== Homo sapiens Immunoglobulin kappa variable 1-27 (IGKV1-27) [A0A075B6S5] ==

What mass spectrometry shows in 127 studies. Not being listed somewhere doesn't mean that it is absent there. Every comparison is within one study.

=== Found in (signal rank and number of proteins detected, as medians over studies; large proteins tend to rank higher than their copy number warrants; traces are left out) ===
* follicular fluid: no. 89 of 980 (1 study)
* stool: no. 55 of 370 (1 study)
* kidney stone: no. 77 of 400 (1 study)
* articular cartilage: no. 280 of 3800 (2 studies, 130 to 430)
* blood serum: no. 150 of 400 (15 studies, middle half 140 to 210)
* surgical drain fluid: no. 320 of 1700 (1 study)
* wound fluid: no. 220 of 750 (1 study)
* synovial fluid: no. 110 of 180 (1 study)
* blood plasma: no. 160 of 350 (44 studies, middle half 120 to 200)
* dermal interstitial fluid: no. 200 of 480 (1 study)
* blood plasma (Homo sapiens with Severe acute respiratory syndrome coronavirus 2): no. 160 of 290 (1 study)
* tear fluid: no. 510 of 2700 (4 studies, 100 to 1100)
* aqueous humor: no. 300 of 900 (4 studies, 200 to 460)
* saliva: no. 290 of 770 (3 studies, 200 to 440)
* urine: no. 410 of 1500 (4 studies, 91 to 920)
* bronchoalveolar lavage fluid: no. 520 of 1900 (4 studies, 470 to 1400)
* sputum: no. 280 of 490 (2 studies, 220 to 350)
* amniotic fluid: no. 560 of 1700 (2 studies, 520 to 600)
* drain fluid: no. 580 of 1500 (1 study)
* gingival crevicular fluid (Homo sapiens with microbial community): no. 830 of 2500 (1 study)
* cerebrospinal fluid: no. 550 of 1100 (10 studies, middle half 260 to 690)
* skeletal muscle fibers: no. 690 of 1700 (2 studies, 580 to 810)
* ocular surface: no. 680 of 1600 (1 study)
* myocardium: no. 1700 of 6000 (1 study)
* ovary: no. 1300 of 2300 (1 study)
* skeletal muscle: no. 1300 of 2000 (2 studies)
* tonsil: no. 1400 of 2200 (1 study)
* aortic valve: no. 1900 of 3800 (1 study)
* ovarian tumor: no. 3400 of 8900 (1 study)
* femoral artery: no. 2300 of 3600 (1 study)
* liver: no. 3300 of 6600 (2 studies, 2300 to 4300)
* melanoma: no. 3500 of 7300 (1 study)
* colorectal tumor: no. 4200 of 10000 (1 study)
* skull bone marrow: no. 2900 of 4300 (1 study)
* kidney tubulointerstitium: no. 3800 of 6800 (1 study)
* pancreatic tumor: no. 4600 of 8200 (2 studies, 3400 to 5800)

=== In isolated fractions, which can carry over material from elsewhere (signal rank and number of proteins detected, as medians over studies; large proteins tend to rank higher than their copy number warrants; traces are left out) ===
* blood plasma, extracellular vesicles: no. 94 of 840 (4 studies, 55 to 190)
* musculoskeletal amyloidoma, Congo red-positive regions: no. 77 of 260 (1 study)
* ascites, extracellular vesicles: no. 480 of 2400 (2 studies, 180 to 780)

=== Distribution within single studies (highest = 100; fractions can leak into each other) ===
* fractions of blood plasma: extracellular vesicles 100, whole 32

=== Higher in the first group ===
* non-peripartum cardiomyopathy vs healthy donors, in left ventricular myocardium of adult women: 1.6× (n=4)
* CKD stage 5 vs CKD stage 1, in urine of adult people: 2.6× (n=9)
* reconditioning with whole blood vs decellularized, in tissue-engineered human veins: 6.6× (n=15)

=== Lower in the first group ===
* postoperative leakage vs no leakage, day 3 after surgery, in postoperative abdominal drain fluid from patients after pancreatic surgery: 2× (n=14)

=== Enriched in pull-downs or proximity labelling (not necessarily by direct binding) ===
* OxPAPC liposome pull-down vs PAPC liposome pull-down, CHAPS eluate, in streptavidin-bead pull-downs from pooled human blood plasma: 2.8× (n=3)
* streptolysin O pull-down vs GFP alone, undiluted plasma, in Strep-Tactin pull-downs from pooled human blood plasma: 20× (n=3, technical repeats)
* C5a peptidase pull-down vs GFP alone, undiluted plasma, in Strep-Tactin pull-downs from pooled human blood plasma: 78× (n=3, technical repeats)
* streptolysin O pull-down vs GFP alone, plasma diluted to 50%, in Strep-Tactin pull-downs from pooled human blood plasma: 5.2× (n=3, technical repeats)
* C5a peptidase pull-down vs GFP alone, plasma diluted to 50%, in Strep-Tactin pull-downs from pooled human blood plasma: 77× (n=3, technical repeats)

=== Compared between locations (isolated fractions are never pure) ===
* EV-rich SEC fraction vs bulk protein SEC fraction, in Homo sapiens ascites: 10× lower (n=12)